eif4g1a, Eukaryotic translation initiation factor 4 gamma 1a isoform X1 in Danio rerio [A0A8M3B020]

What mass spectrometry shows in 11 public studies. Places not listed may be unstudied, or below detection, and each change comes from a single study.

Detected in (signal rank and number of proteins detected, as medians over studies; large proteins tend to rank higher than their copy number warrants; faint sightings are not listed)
gut; no. 220 of 480 (1 study)
gastrointestinal tract; no. 480 of 1700 (1 study)
embryo; no. 800 of 4600 (2 studies, 750 to 860)
liver; no. 950 of 5200 (1 study)
sperm; no. 1200 of 4700 (1 study)
larval trunk; no. 1300 of 5700 (1 study)
PAC2 cells; no. 1700 of 6400 (1 study)
larva; no. 1700 of 6000 (1 study)
ventricle; no. 1900 of 5000 (1 study)
atrium; no. 2000 of 5300 (1 study)
endothelial cells; no. 1300 of 2000 (1 study)